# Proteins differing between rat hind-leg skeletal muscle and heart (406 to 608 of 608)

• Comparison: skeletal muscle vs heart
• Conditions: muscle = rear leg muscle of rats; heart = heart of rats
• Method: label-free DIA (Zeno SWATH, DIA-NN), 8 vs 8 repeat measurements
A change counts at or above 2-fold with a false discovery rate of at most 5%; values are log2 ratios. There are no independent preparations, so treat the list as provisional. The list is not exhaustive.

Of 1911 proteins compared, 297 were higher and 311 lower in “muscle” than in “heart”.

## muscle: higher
{"Gene": "Rpl18", "Accession": "P12001", "Name": "Large ribosomal subunit protein eL18", "Log2 ratio": "+1.3"}
{"Gene": "Ssr4", "Accession": "Q07984", "Name": "Translocon-associated protein subunit delta", "Log2 ratio": "+1.3"}
{"Gene": "Coq8a", "Accession": "Q5BJQ0", "Name": "Atypical kinase COQ8A, mitochondrial", "Log2 ratio": "+1.3"}
{"Gene": "Hdhd2", "Accession": "Q6AYR6", "Name": "Haloacid dehalogenase-like hydrolase domain-containing protein 2", "Log2 ratio": "+1.3"}
{"Gene": "Rwdd1", "Accession": "Q99ND9", "Name": "RWD domain-containing protein 1", "Log2 ratio": "+1.3"}
{"Gene": "Fam234a", "Accession": "Q5M7W6", "Name": "Protein FAM234A", "Log2 ratio": "+1.3"}
{"Gene": "Isca1", "Accession": "Q80W96", "Name": "Iron-sulfur cluster assembly 1 homolog, mitochondrial", "Log2 ratio": "+1.3"}
{"Gene": "Ddb1", "Accession": "Q9ESW0", "Name": "DNA damage-binding protein 1", "Log2 ratio": "+1.3"}
{"Gene": "Mapk14", "Accession": "P70618", "Name": "Mitogen-activated protein kinase 14", "Log2 ratio": "+1.3"}
{"Gene": "Psmb3", "Accession": "P40112", "Name": "Proteasome subunit beta type-3", "Log2 ratio": "+1.3"}
{"Gene": "Rplp0", "Accession": "P19945", "Name": "Large ribosomal subunit protein uL10", "Log2 ratio": "+1.3"}
{"Gene": "Paics", "Accession": "P51583", "Name": "Bifunctional phosphoribosylaminoimidazole carboxylase/phosphoribosylaminoimidazole succinocarboxamide synthetase", "Log2 ratio": "+1.3"}
{"Gene": "Dcn", "Accession": "Q01129", "Name": "Decorin", "Log2 ratio": "+1.3"}
{"Gene": "Park7", "Accession": "O88767", "Name": "Parkinson disease protein 7 homolog", "Log2 ratio": "+1.2"}
{"Gene": "Eif5b", "Accession": "B2GUV7", "Name": "Eukaryotic translation initiation factor 5B", "Log2 ratio": "+1.2"}
{"Gene": "Rack1", "Accession": "P63245", "Name": "Small ribosomal subunit protein RACK1", "Log2 ratio": "+1.2"}
{"Gene": "Thrap3", "Accession": "Q5M7V8", "Name": "Thyroid hormone receptor-associated protein 3", "Log2 ratio": "+1.2"}
{"Gene": "Ola1", "Accession": "A0JPJ7", "Name": "Obg-like ATPase 1", "Log2 ratio": "+1.2"}
{"Gene": "Rpl36", "Accession": "P39032", "Name": "Large ribosomal subunit protein eL36", "Log2 ratio": "+1.2"}
{"Gene": "Dkc1", "Accession": "P40615", "Name": "H/ACA ribonucleoprotein complex subunit DKC1", "Log2 ratio": "+1.2"}
{"Gene": "Dnajb11", "Accession": "Q6TUG0", "Name": "DnaJ homolog subfamily B member 11", "Log2 ratio": "+1.2"}
{"Gene": "Pkia", "Accession": "P63249", "Name": "cAMP-dependent protein kinase inhibitor alpha", "Log2 ratio": "+1.2"}
{"Gene": "Usp15", "Accession": "Q9R085", "Name": "Ubiquitin carboxyl-terminal hydrolase 15", "Log2 ratio": "+1.2"}
{"Gene": "Eef1d", "Accession": "Q68FR9", "Name": "Elongation factor 1-delta", "Log2 ratio": "+1.2"}
{"Gene": "Pip4k2a", "Accession": "Q9R0I8", "Name": "Phosphatidylinositol 5-phosphate 4-kinase type-2 alpha", "Log2 ratio": "+1.2"}
{"Gene": "Sae1", "Accession": "Q6AXQ0", "Name": "SUMO-activating enzyme subunit 1", "Log2 ratio": "+1.2"}
{"Gene": "Ywhae", "Accession": "P62260", "Name": "14-3-3 protein epsilon", "Log2 ratio": "+1.2"}
{"Gene": "Pdcl3", "Accession": "Q4KLJ8", "Name": "Phosducin-like protein 3", "Log2 ratio": "+1.2"}
{"Gene": "Rpl3", "Accession": "P21531", "Name": "Large ribosomal subunit protein uL3", "Log2 ratio": "+1.2"}
{"Gene": "Mpi", "Accession": "Q68FX1", "Name": "Mannose-6-phosphate isomerase", "Log2 ratio": "+1.2"}
{"Gene": "Eif3j", "Accession": "A0JPM9", "Name": "Eukaryotic translation initiation factor 3 subunit J", "Log2 ratio": "+1.2"}
{"Gene": "Ube2d3", "Accession": "P61078", "Name": "Ubiquitin-conjugating enzyme E2 D3", "Log2 ratio": "+1.2"}
{"Gene": "Gsta6", "Accession": "Q6AXY0", "Name": "Glutathione S-transferase A6", "Log2 ratio": "+1.2"}
{"Gene": "Inpp5d", "Accession": "P97573", "Name": "Phosphatidylinositol 3,4,5-trisphosphate 5-phosphatase 1", "Log2 ratio": "+1.2"}
{"Gene": "Atp2a3", "Accession": "P18596", "Name": "Sarcoplasmic/endoplasmic reticulum calcium ATPase 3", "Log2 ratio": "+1.2"}
{"Gene": "Eif2s1", "Accession": "P68101", "Name": "Eukaryotic translation initiation factor 2 subunit 1", "Log2 ratio": "+1.2"}
{"Gene": "Tars1", "Accession": "Q5XHY5", "Name": "Threonine--tRNA ligase 1, cytoplasmic", "Log2 ratio": "+1.2"}
{"Gene": "Recql", "Accession": "Q6AYJ1", "Name": "ATP-dependent DNA helicase Q1", "Log2 ratio": "+1.2"}
{"Gene": "Rpl7", "Accession": "P05426", "Name": "Large ribosomal subunit protein uL30", "Log2 ratio": "+1.2"}
{"Gene": "Rpl35", "Accession": "P17078", "Name": "Large ribosomal subunit protein uL29", "Log2 ratio": "+1.1"}
{"Gene": "Trim54", "Accession": "Q5XIH6", "Name": "Tripartite motif-containing protein 54", "Log2 ratio": "+1.1"}
{"Gene": "Ddost", "Accession": "Q641Y0", "Name": "Dolichyl-diphosphooligosaccharide--protein glycosyltransferase 48 kDa subunit", "Log2 ratio": "+1.1"}
{"Gene": "Mthfd1", "Accession": "P27653", "Name": "C-1-tetrahydrofolate synthase, cytoplasmic", "Log2 ratio": "+1.1"}
{"Gene": "Fuca1", "Accession": "P17164", "Name": "Tissue alpha-L-fucosidase", "Log2 ratio": "+1.1"}
{"Gene": "Ciao3", "Accession": "Q5BK18", "Name": "Cytosolic iron-sulfur assembly component 3", "Log2 ratio": "+1.1"}
{"Gene": "Mcts1", "Accession": "Q4G009", "Name": "Malignant T-cell-amplified sequence 1", "Log2 ratio": "+1.1"}
{"Gene": "Kpna1", "Accession": "P83953", "Name": "Importin subunit alpha-5", "Log2 ratio": "+1.1"}
{"Gene": "Rpsa", "Accession": "P38983", "Name": "Small ribosomal subunit protein uS2", "Log2 ratio": "+1.1"}
{"Gene": "Rpl21", "Accession": "P20280", "Name": "Large ribosomal subunit protein eL21", "Log2 ratio": "+1.1"}
{"Gene": "Rpn2", "Accession": "P25235", "Name": "Dolichyl-diphosphooligosaccharide--protein glycosyltransferase subunit 2", "Log2 ratio": "+1.1"}
{"Gene": "Rps3", "Accession": "P62909", "Name": "Small ribosomal subunit protein uS3", "Log2 ratio": "+1.1"}
{"Gene": "Myh4", "Accession": "Q29RW1", "Name": "Myosin-4", "Log2 ratio": "+1.1"}
{"Gene": "Usp10", "Accession": "Q3KR59", "Name": "Ubiquitin carboxyl-terminal hydrolase 10", "Log2 ratio": "+1.1"}
{"Gene": "Rpl35a", "Accession": "P04646", "Name": "Large ribosomal subunit protein eL33", "Log2 ratio": "+1.1"}
{"Gene": "Cul3", "Accession": "B5DF89", "Name": "Cullin-3", "Log2 ratio": "+1.1"}
{"Gene": "Rps15a", "Accession": "P62246", "Name": "Small ribosomal subunit protein uS8", "Log2 ratio": "+1.1"}
{"Gene": "Lrp2", "Accession": "P98158", "Name": "Low-density lipoprotein receptor-related protein 2", "Log2 ratio": "+1.1"}
{"Gene": "Emc2", "Accession": "B0BNG0", "Name": "ER membrane protein complex subunit 2", "Log2 ratio": "+1.1"}
{"Gene": "Cdc42bpb", "Accession": "Q7TT49", "Name": "Serine/threonine-protein kinase MRCK beta", "Log2 ratio": "+1.1"}
{"Gene": "Sec22b", "Accession": "Q4KM74", "Name": "Vesicle-trafficking protein SEC22b", "Log2 ratio": "+1.1"}
{"Gene": "Akr1e2", "Accession": "Q5U1Y4", "Name": "1,5-anhydro-D-fructose reductase", "Log2 ratio": "+1.1"}
{"Gene": "Rab18", "Accession": "Q5EB77", "Name": "Ras-related protein Rab-18", "Log2 ratio": "+1.1"}
{"Gene": "Rab10", "Accession": "P35281", "Name": "Ras-related protein Rab-10", "Log2 ratio": "+1.1"}
{"Gene": "Brcc3", "Accession": "B2RYM5", "Name": "Lys-63-specific deubiquitinase BRCC36", "Log2 ratio": "+1.1"}
{"Gene": "Sirt2", "Accession": "Q5RJQ4", "Name": "NAD-dependent protein deacetylase sirtuin-2", "Log2 ratio": "+1.1"}
{"Gene": "Stat5b", "Accession": "P52632", "Name": "Signal transducer and activator of transcription 5B", "Log2 ratio": "+1.1"}
{"Gene": "Rps16", "Accession": "P62250", "Name": "Small ribosomal subunit protein uS9", "Log2 ratio": "+1.1"}
{"Gene": "Coro6", "Accession": "Q920J3", "Name": "Coronin-6", "Log2 ratio": "+1.1"}
{"Gene": "Ppp1cb", "Accession": "P62142", "Name": "Serine/threonine-protein phosphatase PP1-beta catalytic subunit", "Log2 ratio": "+1.1"}
{"Gene": "Gars1", "Accession": "Q5I0G4", "Name": "Glycine--tRNA ligase", "Log2 ratio": "+1.1"}
{"Gene": "Cacybp", "Accession": "Q6AYK6", "Name": "Calcyclin-binding protein", "Log2 ratio": "+1.1"}
{"Gene": "Mapk1", "Accession": "P63086", "Name": "Mitogen-activated protein kinase 1", "Log2 ratio": "+1.1"}
{"Gene": "Farsa", "Accession": "Q505J8", "Name": "Phenylalanine--tRNA ligase alpha subunit", "Log2 ratio": "+1.1"}
{"Gene": "Rpl15", "Accession": "P61314", "Name": "Large ribosomal subunit protein eL15", "Log2 ratio": "+1.1"}
{"Gene": "Rps13", "Accession": "P62278", "Name": "Small ribosomal subunit protein uS15", "Log2 ratio": "+1.1"}
{"Gene": "Psmd13", "Accession": "B0BN93", "Name": "26S proteasome non-ATPase regulatory subunit 13", "Log2 ratio": "+1.0"}
{"Gene": "Prkar2a", "Accession": "P12368", "Name": "cAMP-dependent protein kinase type II-alpha regulatory subunit", "Log2 ratio": "+1.0"}
{"Gene": "Tmem43", "Accession": "Q5XIP9", "Name": "Transmembrane protein 43", "Log2 ratio": "+1.0"}
{"Gene": "Psmb5", "Accession": "P28075", "Name": "Proteasome subunit beta type-5", "Log2 ratio": "+1.0"}
{"Gene": "Aars1", "Accession": "P50475", "Name": "Alanine--tRNA ligase, cytoplasmic", "Log2 ratio": "+1.0"}
{"Gene": "Me1", "Accession": "P13697", "Name": "NADP-dependent malic enzyme", "Log2 ratio": "+1.0"}
{"Gene": "Naga", "Accession": "Q66H12", "Name": "Alpha-N-acetylgalactosaminidase", "Log2 ratio": "+1.0"}
{"Gene": "Csnk2b", "Accession": "P67874", "Name": "Casein kinase II subunit beta", "Log2 ratio": "+1.0"}
{"Gene": "Ppp1ca", "Accession": "P62138", "Name": "Serine/threonine-protein phosphatase PP1-alpha catalytic subunit", "Log2 ratio": "+1.0"}
{"Gene": "Impa1", "Accession": "P97697", "Name": "Inositol monophosphatase 1", "Log2 ratio": "+1.0"}
{"Gene": "Fbxo30", "Accession": "Q5XI67", "Name": "F-box only protein 30", "Log2 ratio": "+1.0"}
{"Gene": "Sars1", "Accession": "Q6P799", "Name": "Serine--tRNA ligase, cytoplasmic", "Log2 ratio": "+1.0"}
{"Gene": "Cops2", "Accession": "P61203", "Name": "COP9 signalosome complex subunit 2", "Log2 ratio": "+1.0"}
{"Gene": "Spata20", "Accession": "Q6T393", "Name": "Spermatogenesis-associated protein 20", "Log2 ratio": "+1.0"}
{"Gene": "Ppp6c", "Accession": "Q64620", "Name": "Serine/threonine-protein phosphatase 6 catalytic subunit", "Log2 ratio": "+1.0"}
{"Gene": "Strap", "Accession": "Q5XIG8", "Name": "Serine-threonine kinase receptor-associated protein", "Log2 ratio": "+1.0"}
{"Gene": "Fam98a", "Accession": "Q5FWT1", "Name": "Protein FAM98A", "Log2 ratio": "+1.0"}
{"Gene": "Eif4e", "Accession": "P63074", "Name": "Eukaryotic translation initiation factor 4E", "Log2 ratio": "+1.0"}
{"Gene": "Rpl23", "Accession": "P62832", "Name": "Large ribosomal subunit protein uL14", "Log2 ratio": "+1.0"}
{"Gene": "Rps2", "Accession": "P27952", "Name": "Small ribosomal subunit protein uS5", "Log2 ratio": "+1.0"}

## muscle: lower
{"Gene": "Spr", "Accession": "P18297", "Protein name": "Sepiapterin reductase", "Log2 ratio": -1.3}
{"Gene": "Calb2", "Accession": "P47728", "Protein name": "Calretinin", "Log2 ratio": -1.3}
{"Gene": "Gna13", "Accession": "Q6Q7Y5", "Protein name": "Guanine nucleotide-binding protein subunit alpha-13", "Log2 ratio": -1.3}
{"Gene": "Cp", "Accession": "P13635", "Protein name": "Ceruloplasmin", "Log2 ratio": -1.3}
{"Gene": "Kng1", "Accession": "P08934", "Protein name": "Kininogen-1", "Log2 ratio": -1.3}
{"Gene": "Sirt5", "Accession": "Q68FX9", "Protein name": "NAD-dependent protein deacylase sirtuin-5, mitochondrial", "Log2 ratio": -1.3}
{"Gene": "Rbp1", "Accession": "P02696", "Protein name": "Retinol-binding protein 1", "Log2 ratio": -1.3}
{"Gene": "Anxa5", "Accession": "P14668", "Protein name": "Annexin A5", "Log2 ratio": -1.3}
{"Gene": "Selenbp1", "Accession": "Q8VIF7", "Protein name": "Methanethiol oxidase", "Log2 ratio": -1.3}
{"Gene": "Plg", "Accession": "Q01177", "Protein name": "Plasminogen", "Log2 ratio": -1.3}
{"Gene": "Atp1b1", "Accession": "P07340", "Protein name": "Sodium/potassium-transporting ATPase subunit beta-1", "Log2 ratio": -1.3}
{"Gene": "Afm", "Accession": "P36953", "Protein name": "Afamin", "Log2 ratio": -1.3}
{"Gene": "Ca2", "Accession": "P27139", "Protein name": "Carbonic anhydrase 2", "Log2 ratio": -1.3}
{"Gene": "Serpina6", "Accession": "P31211", "Protein name": "Corticosteroid-binding globulin", "Log2 ratio": -1.3}
{"Gene": "Cd9", "Accession": "P40241", "Protein name": "CD9 antigen", "Log2 ratio": -1.3}
{"Gene": "Gadd45gip1", "Accession": "Q5XJW2", "Protein name": "Large ribosomal subunit protein mL64", "Log2 ratio": -1.3}
{"Gene": "Bhmt", "Accession": "O09171", "Protein name": "Betaine--homocysteine S-methyltransferase 1", "Log2 ratio": -1.3}
{"Gene": "Timm9", "Accession": "Q9WV97", "Protein name": "Mitochondrial import inner membrane translocase subunit Tim9", "Log2 ratio": -1.3}
{"Gene": "Cadm3", "Accession": "Q1WIM3", "Protein name": "Cell adhesion molecule 3", "Log2 ratio": -1.3}
{"Gene": "Acat1", "Accession": "P17764", "Protein name": "Acetyl-CoA acetyltransferase, mitochondrial", "Log2 ratio": -1.3}
{"Gene": "Opa1", "Accession": "Q2TA68", "Protein name": "Dynamin-like GTPase OPA1, mitochondrial", "Log2 ratio": -1.3}
{"Gene": "Cbr4", "Accession": "Q7TS56", "Protein name": "3-oxoacyl-[acyl-carrier-protein] reductase", "Log2 ratio": -1.3}
{"Gene": "Bcat2", "Accession": "O35854", "Protein name": "Branched-chain-amino-acid aminotransferase, mitochondrial", "Log2 ratio": -1.2}
{"Gene": "Hsd17b4", "Accession": "P97852", "Protein name": "Peroxisomal multifunctional enzyme type 2", "Log2 ratio": -1.2}
{"Gene": "C1qbp", "Accession": "O35796", "Protein name": "Complement component 1 Q subcomponent-binding protein, mitochondrial", "Log2 ratio": -1.2}
{"Gene": "Casq2", "Accession": "P51868", "Protein name": "Calsequestrin-2", "Log2 ratio": -1.2}
{"Gene": "Rbp4", "Accession": "P04916", "Protein name": "Retinol-binding protein 4", "Log2 ratio": -1.2}
{"Gene": "Dlst", "Accession": "Q01205", "Protein name": "Dihydrolipoyllysine-residue succinyltransferase component of 2-oxoglutarate dehydrogenase complex, mitochondrial", "Log2 ratio": -1.2}
{"Gene": "Hmgn5", "Accession": "B4F777", "Protein name": "High mobility group nucleosome-binding domain-containing protein 5", "Log2 ratio": -1.2}
{"Gene": "Hsd17b10", "Accession": "O70351", "Protein name": "3-hydroxyacyl-CoA dehydrogenase type-2", "Log2 ratio": -1.2}
{"Gene": "Cox6a2", "Accession": "P10817", "Protein name": "Cytochrome c oxidase subunit 6A2, mitochondrial", "Log2 ratio": -1.2}
{"Gene": "Itgb1", "Accession": "P49134", "Protein name": "Integrin beta-1", "Log2 ratio": -1.2}
{"Gene": "C9", "Accession": "Q62930", "Protein name": "Complement component C9", "Log2 ratio": -1.2}
{"Gene": "Aldh7a1", "Accession": "Q64057", "Protein name": "Alpha-aminoadipic semialdehyde dehydrogenase", "Log2 ratio": -1.2}
{"Gene": "Add1", "Accession": "Q63028", "Protein name": "Alpha-adducin", "Log2 ratio": -1.2}
{"Gene": "Etfa", "Accession": "P13803", "Protein name": "Electron transfer flavoprotein subunit alpha, mitochondrial", "Log2 ratio": -1.2}
{"Gene": "Atp1a1", "Accession": "P06685", "Protein name": "Sodium/potassium-transporting ATPase subunit alpha-1", "Log2 ratio": -1.2}
{"Gene": "P20767", "Accession": "P20767", "Protein name": "Ig lambda-2 chain C region", "Log2 ratio": -1.2}
{"Gene": "Phb1", "Accession": "P67779", "Protein name": "Prohibitin 1", "Log2 ratio": -1.2}
{"Gene": "Hrg", "Accession": "Q99PS8", "Protein name": "Histidine-rich glycoprotein", "Log2 ratio": -1.2}
{"Gene": "B0BNC9", "Accession": "B0BNC9", "Protein name": "Quinone oxidoreductase-like protein 2", "Log2 ratio": -1.2}
{"Gene": "Acadsb", "Accession": "P70584", "Protein name": "Short/branched chain specific acyl-CoA dehydrogenase, mitochondrial", "Log2 ratio": -1.2}
{"Gene": "Htra4", "Accession": "D3ZKF5", "Protein name": "Serine protease HTR4", "Log2 ratio": -1.2}
{"Gene": "Ilk", "Accession": "Q99J82", "Protein name": "Scaffold protein ILK", "Log2 ratio": -1.2}
{"Gene": "Mapre2", "Accession": "Q3B8Q0", "Protein name": "Microtubule-associated protein RP/EB family member 2", "Log2 ratio": -1.2}
{"Gene": "P08932", "Accession": "P08932", "Protein name": "T-kininogen 2", "Log2 ratio": -1.2}
{"Gene": "Pf4", "Accession": "P06765", "Protein name": "Platelet factor 4", "Log2 ratio": -1.2}
{"Gene": "Acsm5", "Accession": "Q6AYT9", "Protein name": "Acyl-coenzyme A synthetase ACSM5, mitochondrial", "Log2 ratio": -1.2}
{"Gene": "Atg101", "Accession": "Q6AY69", "Protein name": "Autophagy-related protein 101", "Log2 ratio": -1.2}
{"Gene": "Auh", "Accession": "F1LU71", "Protein name": "Methylglutaconyl-CoA hydratase, mitochondrial", "Log2 ratio": -1.2}
{"Gene": "Hadhb", "Accession": "Q60587", "Protein name": "Trifunctional enzyme subunit beta, mitochondrial", "Log2 ratio": -1.2}
{"Gene": "Ndufv2", "Accession": "P19234", "Protein name": "NADH dehydrogenase [ubiquinone] flavoprotein 2, mitochondrial", "Log2 ratio": -1.2}
{"Gene": "Gbp2", "Accession": "Q63663", "Protein name": "Guanylate-binding protein 2", "Log2 ratio": -1.2}
{"Gene": "Sod2", "Accession": "P07895", "Protein name": "Superoxide dismutase [Mn], mitochondrial", "Log2 ratio": -1.1}
{"Gene": "Ociad1", "Accession": "Q5XIG4", "Protein name": "OCIA domain-containing protein 1", "Log2 ratio": -1.1}
{"Gene": "Podxl", "Accession": "Q9WTQ2", "Protein name": "Podocalyxin", "Log2 ratio": -1.1}
{"Gene": "Nid1", "Accession": "P08460", "Protein name": "Nidogen-1", "Log2 ratio": -1.1}
{"Gene": "Alb", "Accession": "P02770", "Protein name": "Albumin", "Log2 ratio": -1.1}
{"Gene": "Maip1", "Accession": "Q6AY04", "Protein name": "m-AAA protease-interacting protein 1, mitochondrial", "Log2 ratio": -1.1}
{"Gene": "Letm1", "Accession": "Q5XIN6", "Protein name": "Mitochondrial proton/calcium exchanger protein", "Log2 ratio": -1.1}
{"Gene": "Hibch", "Accession": "Q5XIE6", "Protein name": "3-hydroxyisobutyryl-CoA hydrolase, mitochondrial", "Log2 ratio": -1.1}
{"Gene": "Hmgcl", "Accession": "P97519", "Protein name": "Hydroxymethylglutaryl-CoA lyase, mitochondrial", "Log2 ratio": -1.1}
{"Gene": "Rala", "Accession": "P63322", "Protein name": "Ras-related protein Ral-A", "Log2 ratio": -1.1}
{"Gene": "Atp5f1d", "Accession": "P35434", "Protein name": "ATP synthase F(1) complex subunit delta, mitochondrial", "Log2 ratio": -1.1}
{"Gene": "Hadha", "Accession": "Q64428", "Protein name": "Trifunctional enzyme subunit alpha, mitochondrial", "Log2 ratio": -1.1}
{"Gene": "Myl2", "Accession": "P08733", "Protein name": "Myosin regulatory light chain 2, ventricular/cardiac muscle isoform", "Log2 ratio": -1.1}
{"Gene": "Glrx2", "Accession": "Q6AXW1", "Protein name": "Glutaredoxin-2, mitochondrial", "Log2 ratio": -1.1}
{"Gene": "Ndufs1", "Accession": "Q66HF1", "Protein name": "NADH-ubiquinone oxidoreductase 75 kDa subunit, mitochondrial", "Log2 ratio": -1.1}
{"Gene": "Mecp2", "Accession": "Q00566", "Protein name": "Methyl-CpG-binding protein 2", "Log2 ratio": -1.1}
{"Gene": "Gcsh", "Accession": "Q5I0P2", "Protein name": "Glycine cleavage system H protein, mitochondrial", "Log2 ratio": -1.1}
{"Gene": "Hapln2", "Accession": "Q9ESM2", "Protein name": "Hyaluronan and proteoglycan link protein 2", "Log2 ratio": -1.1}
{"Gene": "Aldh4a1", "Accession": "P0C2X9", "Protein name": "Delta-1-pyrroline-5-carboxylate dehydrogenase, mitochondrial", "Log2 ratio": -1.1}
{"Gene": "Hibadh", "Accession": "P29266", "Protein name": "3-hydroxyisobutyrate dehydrogenase, mitochondrial", "Log2 ratio": -1.1}
{"Gene": "Cat", "Accession": "P04762", "Protein name": "Catalase", "Log2 ratio": -1.1}
{"Gene": "Entpd1", "Accession": "P97687", "Protein name": "Ectonucleoside triphosphate diphosphohydrolase 1", "Log2 ratio": -1.1}
{"Gene": "Cstb", "Accession": "P01041", "Protein name": "Cystatin-B", "Log2 ratio": -1.1}
{"Gene": "Gc", "Accession": "P04276", "Protein name": "Vitamin D-binding protein", "Log2 ratio": -1.1}
{"Gene": "Ndufa5", "Accession": "Q63362", "Protein name": "NADH dehydrogenase [ubiquinone] 1 alpha subcomplex subunit 5", "Log2 ratio": -1.1}
{"Gene": "Safb", "Accession": "O88453", "Protein name": "Scaffold attachment factor B1", "Log2 ratio": -1.1}
{"Gene": "Acadm", "Accession": "P08503", "Protein name": "Medium-chain specific acyl-CoA dehydrogenase, mitochondrial", "Log2 ratio": -1.1}
{"Gene": "Cst3", "Accession": "P14841", "Protein name": "Cystatin-C", "Log2 ratio": -1.1}
{"Gene": "Msn", "Accession": "O35763", "Protein name": "Moesin", "Log2 ratio": -1.1}
{"Gene": "Dpysl3", "Accession": "Q62952", "Protein name": "Dihydropyrimidinase-related protein 3", "Log2 ratio": -1.1}
{"Gene": "Ndufa10", "Accession": "Q561S0", "Protein name": "NADH dehydrogenase [ubiquinone] 1 alpha subcomplex subunit 10, mitochondrial", "Log2 ratio": -1.1}
{"Gene": "Uqcrh", "Accession": "Q5M9I5", "Protein name": "Cytochrome b-c1 complex subunit 6, mitochondrial", "Log2 ratio": -1.1}
{"Gene": "Qki", "Accession": "Q91XU1", "Protein name": "KH domain-containing RNA-binding protein QKI", "Log2 ratio": -1.1}
{"Gene": "Mlip", "Accession": "A0A096MK47", "Protein name": "Muscular LMNA-interacting protein", "Log2 ratio": -1.1}
{"Gene": "Ptms", "Accession": "P04550", "Protein name": "Parathymosin", "Log2 ratio": -1.1}
{"Gene": "Gmfb", "Accession": "Q63228", "Protein name": "Glia maturation factor beta", "Log2 ratio": -1.1}
{"Gene": "Pls3", "Accession": "Q63598", "Protein name": "Plastin-3", "Log2 ratio": -1.0}
{"Gene": "Txnrd2", "Accession": "Q9Z0J5", "Protein name": "Thioredoxin reductase 2, mitochondrial", "Log2 ratio": -1.0}
{"Gene": "Fahd1", "Accession": "Q6AYQ8", "Protein name": "Oxaloacetate tautomerase FAHD1, mitochondrial", "Log2 ratio": -1.0}
{"Gene": "Ptbp1", "Accession": "Q00438", "Protein name": "Polypyrimidine tract-binding protein 1", "Log2 ratio": -1.0}
{"Gene": "Fam136a", "Accession": "B0BN94", "Protein name": "Protein FAM136A", "Log2 ratio": -1.0}
{"Gene": "Serpina3k", "Accession": "P05545", "Protein name": "Serine protease inhibitor A3K", "Log2 ratio": -1.0}
{"Gene": "Ddah2", "Accession": "Q6MG60", "Protein name": "Putative hydrolase DDAH2", "Log2 ratio": -1.0}
{"Gene": "Lamb2", "Accession": "P15800", "Protein name": "Laminin subunit beta-2", "Log2 ratio": -1.0}
{"Gene": "Prdx6", "Accession": "O35244", "Protein name": "Peroxiredoxin-6", "Log2 ratio": -1.0}
{"Gene": "Smpx", "Accession": "Q925F0", "Protein name": "Small muscular protein", "Log2 ratio": -1.0}
{"Gene": "Dbnl", "Accession": "Q9JHL4", "Protein name": "Drebrin-like protein", "Log2 ratio": -1.0}
{"Gene": "Dld", "Accession": "Q6P6R2", "Protein name": "Dihydrolipoyl dehydrogenase, mitochondrial", "Log2 ratio": -1.0}
{"Gene": "Cdv3", "Accession": "Q5XIM5", "Protein name": "Protein CDV3 homolog", "Log2 ratio": -1.0}
{"Gene": "Pde12", "Accession": "Q6AXQ5", "Protein name": "2',5'-phosphodiesterase 12", "Log2 ratio": -1.0}
{"Gene": "Rras", "Accession": "D3Z8L7", "Protein name": "Ras-related protein R-Ras", "Log2 ratio": -1.0}
{"Gene": "Dmac2", "Accession": "Q5I0I4", "Protein name": "Distal membrane-arm assembly complex protein 2", "Log2 ratio": -1.0}
{"Gene": "Vamp3", "Accession": "P63025", "Protein name": "Vesicle-associated membrane protein 3", "Log2 ratio": -1.0}
{"Gene": "Suclg1", "Accession": "P13086", "Protein name": "Succinate--CoA ligase [ADP/GDP-forming] subunit alpha, mitochondrial", "Log2 ratio": -1.0}
{"Gene": "Coq3", "Accession": "Q63159", "Protein name": "Ubiquinone biosynthesis O-methyltransferase, mitochondrial", "Log2 ratio": -1.0}